# Putative RNA-binding protein Luc7-like 1 (LUC7L), Homo sapiens [Q9NQ29] (entries 1 to 217 of 651)

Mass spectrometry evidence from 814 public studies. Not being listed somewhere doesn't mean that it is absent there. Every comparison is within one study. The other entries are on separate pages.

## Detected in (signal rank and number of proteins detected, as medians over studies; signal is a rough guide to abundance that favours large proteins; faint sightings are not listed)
- hESC-derived organoids | rank 250 of 7200 (1 study)
- hematopoietic stem cells | rank 360 of 3500 (1 study)
- stem cell-derived islets | rank 430 of 4700 (1 study)
- Flp-In T-REx 293 cells | rank 600 of 8300 (1 study)
- lymphoma cell lines | rank 690 of 9100 (1 study)
- BE(2)-C cells | rank 580 of 5400 (2 studies, 490 to 670)
- imBMEP-A cells | rank 500 of 3500 (1 study)
- diffuse intrinsic pontine glioma cells | rank 450 of 2600 (1 study)
- VL-17A cells | rank 710 of 6100 (1 study)
- trophectoderm-like cells | rank 850 of 8600 (1 study)
- QBI-293 cells | rank 810 of 7000 (1 study)
- embryoid bodies | rank 840 of 7200 (1 study)
- mobilized peripheral blood CD34+ cells | rank 910 of 8300 (1 study)
- Flp-In 293 cells | rank 880 of 7700 (1 study)
- SU-DIPGXIII cells | rank 520 of 2600 (1 study)
- leukemic stem/progenitor cells | rank 950 of 7800 (1 study)
- OV81.2 cells | rank 930 of 7200 (1 study)
- NT2 cells | rank 890 of 6100 (2 studies, 520 to 1300)
- SEM cells | rank 1100 of 8100 (1 study)
- HFFF2 cells (Homo sapiens with Human betaherpesvirus 5) | rank 990 of 6800 (1 study)
- neurons | rank 920 of 5800 (1 study)
- OV231 cells | rank 1100 of 7200 (1 study)
- OVCAR-3 cells | rank 1200 of 8700 (2 studies, 950 to 1400)
- MDA-MB-231-LM2 cells | rank 970 of 5600 (1 study)
- induced pluripotent stem cells | rank 1100 of 7200 (19 studies, middle half 920 to 1900)
- double-positive cells | rank 1000 of 5800 (1 study)
- SH-SY5Y cells | rank 1100 of 7500 (13 studies, middle half 950 to 1700)
- MAST109 cells | rank 1200 of 8700 (1 study)
- HMC3 cells | rank 1200 of 8200 (1 study)
- pluripotent stem cells | rank 1100 of 5600 (1 study)
- T2 cells | rank 980 of 4700 (1 study)
- A375R cells | rank 1100 of 5600 (1 study)
- A2780 cells | rank 1300 of 7300 (3 studies, 1200 to 1700)
- cortical plate | rank 760 of 2600 (1 study)
- PEO1 cells | rank 1200 of 6300 (1 study)
- NB1 cells | rank 1500 of 8300 (2 studies, 1200 to 1700)
- neural stem cells | rank 1500 of 8400 (2 studies, 1400 to 1600)
- Mast97 cells | rank 1500 of 8700 (1 study)
- KM12 cells | rank 1200 of 5500 (2 studies, 770 to 1700)
- SK-N-SH cells (Homo sapiens with West Nile virus) | rank 940 of 3200 (1 study)
- naive pluripotent stem cells | rank 1100 of 4300 (1 study)
- SK-N-SH cells (Homo sapiens with Japanese encephalitis virus) | rank 950 of 3200 (1 study)
- iPSC-derived cardiomyocyte differentiation culture | rank 1100 of 4400 (1 study)
- H1299 cells | rank 1500 of 7500 (2 studies, 1100 to 1900)
- medulloblastoma tumor | rank 1500 of 8300 (1 study)
- MO3.13 cells | rank 700 of 1700 (4 studies, 430 to 1200)
- ventricular zone | rank 860 of 2600 (1 study)
- UM-UC-3 cells | rank 1200 of 5200 (1 study)
- MFM223 and MDA-MB-231 cells | rank 1400 of 6900 (1 study)
- HFFF2 cells | rank 1400 of 6700 (1 study)
- KCNR cells | rank 1600 of 8700 (1 study)
- Jurkat cells | rank 1300 of 5600 (17 studies, middle half 1100 to 1800)
- fibroblasts (Homo sapiens with Human betaherpesvirus 5) | rank 1500 of 6900 (1 study)
- BJ-5ta cells | rank 1400 of 6400 (1 study)
- IMR-32 cells | rank 1000 of 3200 (1 study)
- HEK293T cells (Homo sapiens with Severe acute respiratory syndrome coronavirus 2) | rank 1300 of 5200 (1 study)
- T-ALL cells | rank 1600 of 7500 (1 study)
- 143B cells | rank 1200 of 4500 (1 study)
- glioma stem cells | rank 1500 of 7000 (3 studies, 1400 to 1700)
- ovarian clear cell carcinoma cells | rank 1400 of 6100 (1 study)
- MD55A3 cells | rank 1600 of 7700 (1 study)
- OVCAR-8 cells | rank 1400 of 6000 (3 studies, 1200 to 3000)
- HEK293 Flp-In cells | rank 1700 of 8400 (1 study)
- neuroblastoma cells | rank 1200 of 3800 (1 study)
- SK-N-SH cells | rank 1100 of 3300 (1 study)
- Burkitt lymphoma tumor | rank 1300 of 4900 (1 study)
- NT2-D1 cells | rank 1300 of 4800 (1 study)
- tumor pericytes | rank 1400 of 5600 (1 study)
- H9 embryonic stem cells | rank 1300 of 4600 (1 study)
- NLF cells | rank 1200 of 3600 (1 study)
- WaGa cells (Homo sapiens with Merkel cell polyomavirus) | rank 1300 of 4200 (1 study)
- RD cells | rank 1700 of 7700 (2 studies, 1400 to 2000)
- IMR-90 cells | rank 1700 of 7500 (1 study)
- triple-negative breast cancer cells | rank 940 of 2300 (1 study)
- EA.hy926 cells | rank 1800 of 7900 (2 studies, 1700 to 1800)
- Panc-1 cells | rank 1600 of 6200 (6 studies, 1400 to 2900)
- Merkel cell carcinoma xenograft tumor (Homo sapiens with Mus musculus) | rank 2100 of 11000 (1 study)
- HAP1 cells | rank 1700 of 7000 (12 studies, middle half 1000 to 2200)
- CD4+ T cells | rank 1800 of 7700 (3 studies, 960 to 3700)
- HEK293T cells | rank 1500 of 5600 (40 studies, middle half 1300 to 2100)
- iPSC-derived neurons | rank 1700 of 6800 (6 studies, 670 to 3200)
- SK-OV-3 cells | rank 1300 of 3900 (3 studies, 800 to 2100)
- SW1463 cells | rank 1900 of 8600 (1 study)
- OCI cells | rank 1100 of 2900 (1 study)
- medulloblastoma | rank 1800 of 7700 (2 studies, 1500 to 2100)
- renal proximal tubular epithelial cells (Homo sapiens with BK polyomavirus) | rank 1800 of 7500 (1 study)
- EBC-1 cells | rank 1500 of 5000 (2 studies, 1300 to 1700)
- HEK293 cells | rank 1600 of 6000 (43 studies, middle half 1300 to 1900)
- LUHMES cells | rank 1500 of 4700 (2 studies, 1400 to 1600)
- HT-29 cells | rank 1900 of 8300 (4 studies, 1400 to 2600)
- MKL-1 cells (Homo sapiens with Merkel cell polyomavirus) | rank 1300 of 3900 (1 study)
- iPSC-derived cardiac cells | rank 1800 of 6800 (1 study)
- A431 cells | rank 1900 of 8000 (2 studies, 870 to 3000)
- A673 cells | rank 1700 of 5900 (2 studies, 1600 to 1800)
- SK-N-BE(2) cells (Homo sapiens with Human alphaherpesvirus 3) | rank 1600 of 5600 (1 study)
- HFF-1 cells | rank 1800 of 7200 (2 studies, 940 to 2800)
- soleus muscle | rank 1700 of 5800 (1 study)
- MCF7-TR cells | rank 1200 of 3100 (1 study)
- MCF7 and T47D cells | rank 1900 of 7400 (1 study)
- Hep3B2.1-7 cells | rank 1800 of 6600 (1 study)
- SCC-25 cells | rank 1300 of 3300 (1 study)
- endometrium | rank 1400 of 4000 (1 study)
- HLE-B3 cells | rank 1500 of 4600 (1 study)
- trophoblast stem cells | rank 1500 of 4400 (1 study)
- neural progenitor cells | rank 1900 of 7300 (3 studies, 1300 to 1900)
- LS180 cells | rank 2300 of 11000 (1 study)
- OECM-1 cells | rank 1800 of 6700 (1 study)
- cultured adipocytes | rank 1700 of 6000 (1 study)
- H460 cells | rank 1600 of 4800 (2 studies, 1400 to 1700)
- SK-N-BE(2) cells | rank 1800 of 6600 (2 studies, 1700 to 2000)
- Huh1 cells | rank 1700 of 5900 (2 studies, 1500 to 2000)
- renal proximal tubular epithelial cells | rank 2000 of 7500 (1 study)
- 1BR3-hTERT cells | rank 2000 of 7400 (1 study)
- PSN1 cells | rank 2200 of 8900 (1 study)
- RKO cells | rank 1700 of 5200 (7 studies, 1000 to 2100)
- PeTa cells | rank 1400 of 3700 (1 study)
- EGI-1 cells | rank 1800 of 5800 (1 study)
- SK-MEL-147 cells | rank 2100 of 8000 (1 study)
- embryonic stem cells | rank 2000 of 7100 (6 studies, 1200 to 2800)
- AC16 cells | rank 1900 of 6500 (2 studies, 1600 to 2100)
- U1 cells (Homo sapiens with Human immunodeficiency virus 1) | rank 1900 of 6400 (1 study)
- induced neurons | rank 1800 of 5900 (5 studies, 1300 to 3700)
- iPSC-derived neural cells | rank 2200 of 8300 (1 study)
- HL-60 cells | rank 1800 of 5700 (3 studies, 1800 to 2600)
- brain organoids (Homo sapiens with Oropouche virus) | rank 1800 of 5200 (1 study)
- MCF10A cells | rank 1900 of 6300 (5 studies, 870 to 4300)
- 1321N1 cells | rank 2500 of 11000 (1 study)
- iPSC-derived midbrain progenitor cells | rank 2000 of 6700 (1 study)
- teratoma | rank 1400 of 3400 (1 study)
- KG-1a cells | rank 1900 of 6000 (1 study)
- DLD-1 cells | rank 1800 of 5200 (6 studies, 960 to 2200)
- HEL cells | rank 1800 of 5500 (1 study)
- C-33 A cells | rank 920 of 1400 (1 study)
- MEG-01 cells | rank 2100 of 7300 (2 studies, 1200 to 3000)
- A549 cells (Homo sapiens with Human adenovirus C serotype 5) | rank 1900 of 5600 (1 study)
- neural stem cell spheroids | rank 1300 of 2600 (1 study)
- PLB-985 cells | rank 2000 of 5900 (1 study)
- U2OS cells | rank 1900 of 5400 (17 studies, middle half 1300 to 2800)
- intestine | rank 1300 of 2600 (1 study)
- skin fibroblasts | rank 2200 of 7300 (2 studies, 1500 to 2900)
- T-REx-293 cells | rank 2200 of 7100 (2 studies, 1200 to 3100)
- TIG-3 cells | rank 2100 of 6700 (1 study)
- SNU-423 cells | rank 2100 of 6600 (1 study)
- telencephalic organoids | rank 2000 of 5900 (1 study)
- PNT1A cells | rank 1900 of 5300 (1 study)
- MDA-MB-231 cells | rank 1800 of 4700 (34 studies, middle half 1300 to 2100)
- urothelial cells (Homo sapiens with BK polyomavirus) | rank 2300 of 7500 (1 study)
- cancer cell lines | rank 2200 of 6900 (2 studies, 1500 to 2900)
- D283 Med cells | rank 2600 of 9600 (1 study)
- JeKo-1 cells | rank 2000 of 5500 (1 study)
- hCMEC/D3 cells | rank 2000 of 5500 (2 studies, 1200 to 2700)
- HCT-15 cells | rank 2000 of 5900 (2 studies, 1400 to 2700)
- NBL-S cells | rank 1700 of 3900 (1 study)
- iPSC-derived microglia | rank 2200 of 6700 (2 studies, 1200 to 3200)
- SW480 cells | rank 2200 of 6700 (8 studies, middle half 1700 to 2600)
- MOLT-4 cells | rank 2000 of 5600 (2 studies, 1900 to 2100)
- SET-2 cells | rank 2100 of 5900 (1 study)
- BeWo b30 cells | rank 1700 of 4000 (1 study)
- colon organoids | rank 2300 of 7500 (1 study)
- SupT1 cells | rank 1300 of 2300 (1 study)
- SK-MEL-2 cells | rank 2200 of 6600 (1 study)
- urothelial cells | rank 2400 of 7500 (1 study)
- brain microvascular endothelial cells | rank 1900 of 4900 (5 studies, 1600 to 2800)
- K562 cells | rank 2200 of 6500 (18 studies, middle half 1700 to 2900)
- A375 cells | rank 2200 of 6200 (10 studies, middle half 1500 to 2800)
- pancreatic cancer cells | rank 2200 of 6300 (3 studies, 700 to 2500)
- SNU-C5 cells (Homo sapiens with Escherichia coli) | rank 2600 of 9100 (1 study)
- umbilical vein endothelial cells | rank 2100 of 5600 (4 studies, 940 to 3600)
- colon cancer cells | rank 2200 of 6100 (1 study)
- dermal fibroblasts | rank 2100 of 5800 (6 studies, 1900 to 5100)
- A549-hACE2 cells (Homo sapiens with Severe acute respiratory syndrome coronavirus 2) | rank 2300 of 6700 (1 study)
- iPSC-derived neuronal cells | rank 2500 of 7600 (1 study)
- glioblastoma stem cells | rank 1600 of 3400 (1 study)
- MCF-7 cells | rank 2000 of 5200 (26 studies, middle half 1600 to 2500)
- KM12C cells | rank 2300 of 6800 (1 study)
- A549-hACE2 cells | rank 2300 of 6700 (1 study)
- fibroblasts (Homo sapiens with Murine respirovirus) | rank 2400 of 7300 (1 study)
- SK-N-SH cells (Homo sapiens with Severe acute respiratory syndrome coronavirus 2) | rank 1900 of 4600 (1 study)
- OMM2.3 cells | rank 1600 of 3300 (1 study)
- HFFF-TERT fibroblasts (Homo sapiens with Human betaherpesvirus 5) | rank 2400 of 7000 (2 studies, 1900 to 2900)
- A549 cells | rank 2300 of 6400 (25 studies, middle half 1800 to 2900)
- lentoid bodies | rank 2700 of 8700 (1 study)
- GSC456 glioblastoma stem cells | rank 2400 of 7000 (1 study)
- cholangiocytes | rank 2500 of 7500 (1 study)
- Caco-2 cells | rank 2200 of 5700 (4 studies, 1500 to 4300)
- fibroblasts | rank 2400 of 7000 (4 studies, 2300 to 2800)
- A1847 cells | rank 1900 of 4400 (1 study)
- Caco-2 cells (Homo sapiens with Severe acute respiratory syndrome coronavirus 2) | rank 2100 of 5100 (4 studies, 1500 to 3200)
- LM3 cells | rank 2100 of 5300 (1 study)
- KG-1 cells | rank 2200 of 6000 (1 study)
- prostate cancer cells | rank 2700 of 8400 (2 studies, 1700 to 3600)
- AGS cells | rank 2100 of 5300 (3 studies, 2000 to 2100)
- breast tumor | rank 2000 of 4900 (3 studies, 1100 to 4500)
- MOLM-13 cells | rank 2500 of 7600 (2 studies, 1700 to 3400)
- BT-474 cells | rank 2200 of 5800 (4 studies, 1300 to 3200)
- MV4-11 cells | rank 2400 of 6700 (5 studies, 2100 to 4100)
- cerebral organoids | rank 2300 of 6100 (7 studies, 690 to 3200)
- colon mucosa | rank 2100 of 4900 (1 study)
- H1688 cells | rank 1400 of 2200 (1 study)
- SW620 cells | rank 2400 of 6800 (3 studies, 2100 to 2600)
- HK-2 cells (Homo sapiens with Severe acute respiratory syndrome coronavirus 2) | rank 2000 of 4300 (1 study)
- TEX cells | rank 2400 of 6800 (1 study)
- hTERT RPE-1 cells | rank 2600 of 7800 (2 studies, 2100 to 3100)
- urothelial tumoroids | rank 1800 of 3800 (1 study)
- MelJuSo cells | rank 2400 of 6700 (1 study)
- KM12SM cells | rank 2400 of 6700 (1 study)
- brain endothelial cells | rank 2800 of 8500 (1 study)
- NALM-6 cells | rank 2700 of 8100 (1 study)
- THP-1 cells | rank 2400 of 6000 (11 studies, middle half 1900 to 2900)
- SNU-C5 cells | rank 2700 of 8000 (1 study)
- NCI-H660 cells | rank 3000 of 9500 (1 study)
- HaCaT cells | rank 2800 of 8400 (3 studies, 1600 to 4400)
- pheochromocytoma cells | rank 1800 of 3600 (1 study)
- A549-ACE2 cells (Homo sapiens with Severe acute respiratory syndrome coronavirus 2) | rank 2300 of 5700 (3 studies, 1900 to 3100)
- T cells | rank 2100 of 4800 (4 studies, 770 to 2600)
- HCT116 cells | rank 2400 of 5900 (24 studies, middle half 1900 to 2700)
- differentiated neural progenitor cells | rank 2400 of 5900 (1 study)